Saccharomyces cerevisiae UBX domain-containing protein 7 (UBX7)

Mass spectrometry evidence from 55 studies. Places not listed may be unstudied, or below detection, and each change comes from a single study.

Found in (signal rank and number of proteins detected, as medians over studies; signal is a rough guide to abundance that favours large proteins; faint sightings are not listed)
- colonies: #1400 of 2500 (1 study)
- cultured cells: #1800 of 3700 (49 studies, middle half 1500 to 2100)

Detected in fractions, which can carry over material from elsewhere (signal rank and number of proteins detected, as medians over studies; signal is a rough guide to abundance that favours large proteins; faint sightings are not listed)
- cultured cells, crude membranes: #910 of 3500 (1 study)
- cultured cells, 6,000 g pellet: #1000 of 4000 (1 study)

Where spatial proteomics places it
- endoplasmic reticulum: yeast cells

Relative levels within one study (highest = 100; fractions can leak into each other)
- fractions of cultured cells: ER membranes, Rtn1 immunoisolation 100, crude membranes 82, whole 45, carbonate-washed membranes 39
- fractions of cultured cells: 30 kDa filter retentate 100, 100 kDa filter retentate 71, 50 kDa filter retentate 45
- fractions of cultured cells: 6,000 g pellet 100, 3,000 g pellet 68, 12,000 g pellet 63, 1,000 g pellet 53, down to 78,000 g pellet 12

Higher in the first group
- tunicamycin (4 h) vs untreated, in wild-type Saccharomyces cerevisiae cells grown in SCD medium: 1.6-fold (n=4)
- nitrogen limitation (C/N 50) vs carbon limitation, in Saccharomyces cerevisiae chemostat cultures at dilution rate 0.2 per hour: 1.7-fold (n=2)
- nitrogen limitation (C/N 115) vs carbon limitation, in Saccharomyces cerevisiae chemostat cultures at dilution rate 0.2 per hour: 1.8-fold (n=2)
- PMR1 deletion vs wild type, in Saccharomyces cerevisiae cells grown on synthetic minimal glucose medium for 24 h: 1.4-fold (n=3)

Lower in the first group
- 10 h vs 0 h in sporulation medium, in diploid SK1 budding yeast cells: 2.1-fold (n=3)

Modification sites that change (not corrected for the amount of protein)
- S352 phosphorylation (P38349): PKA inhibitor vs untreated, in exponential growth, in Saccharomyces cerevisiae cells grown in SD medium: 6.8-fold higher (n=3)
- S352 phosphorylation (P38349): heat shock vs exponential growth, both untreated, in Saccharomyces cerevisiae cells grown in SD medium: 3.7-fold higher (n=3)
- S371 phosphorylation (P38349): rapamycin for 1 h vs untreated, in npr1 deletion cells, in Saccharomyces cerevisiae cells grown in synthetic dextrose complete medium: 2.7-fold higher (n=3)
- S372 phosphorylation (P38349): rapamycin for 1 h vs untreated, in npr1 deletion cells, in Saccharomyces cerevisiae cells grown in synthetic dextrose complete medium: 1.7-fold higher (n=3)
- S372 and/or S376 phosphorylation (P38349): starvation vs exponential growth, in Saccharomyces cerevisiae BY4741 cells: 2.7-fold lower (n=2)
- S376 phosphorylation (P38349): rapamycin for 1 h vs untreated, in npr1 deletion cells, in Saccharomyces cerevisiae cells grown in synthetic dextrose complete medium: 1.9-fold higher (n=3)
- S376 phosphorylation (P38349): PKA inhibitor vs untreated, in exponential growth, in Saccharomyces cerevisiae cells grown in SD medium: 2.3-fold higher (n=3)
- S388 phosphorylation (P38349): 8 days of starvation vs exponential growth, both untreated, in Saccharomyces cerevisiae cells grown in SD medium: 2-fold lower (n=3)
- S395 phosphorylation (P38349): rapamycin for 1 h vs untreated, in npr1 deletion cells, in Saccharomyces cerevisiae cells grown in synthetic dextrose complete medium: 2-fold higher (n=3)
- S395 phosphorylation (P38349): nitrogen starvation vs exponential growth, wild type, in Saccharomyces cerevisiae wild-type cells grown in synthetic dextrose complete medium: 2.4-fold higher (n=6)
- S399 phosphorylation (P38349): nitrogen starvation vs exponential growth, wild type, in Saccharomyces cerevisiae wild-type cells grown in synthetic dextrose complete medium: 1.9-fold higher (n=6)
- T349 phosphorylation (P38349): rim15 deletion vs wild type, both treated with rapamycin for 1 h, in Saccharomyces cerevisiae cells grown in synthetic dextrose complete medium: 3.1-fold lower (n=3)
- T349 phosphorylation (P38349): rapamycin for 1 h vs untreated, in npr1 deletion cells, in Saccharomyces cerevisiae cells grown in synthetic dextrose complete medium: 3.7-fold higher (n=3)
- T349 phosphorylation (P38349): PKA inhibitor vs untreated, in exponential growth, in Saccharomyces cerevisiae cells grown in SD medium: 5.4-fold higher (n=3)
- T349 phosphorylation (P38349): 8 days of starvation vs exponential growth, both untreated, in Saccharomyces cerevisiae cells grown in SD medium: 4.8-fold higher (n=3)
- T349 phosphorylation (P38349): heat shock vs exponential growth, both untreated, in Saccharomyces cerevisiae cells grown in SD medium: 2.9-fold higher (n=3)
- T349 phosphorylation (P38349): nitrogen starvation vs exponential growth, wild type, in Saccharomyces cerevisiae wild-type cells grown in synthetic dextrose complete medium: 3.5-fold higher (n=6)
- T394 phosphorylation (P38349): nitrogen starvation vs exponential growth, wild type, in Saccharomyces cerevisiae wild-type cells grown in synthetic dextrose complete medium: 2.3-fold higher (n=6)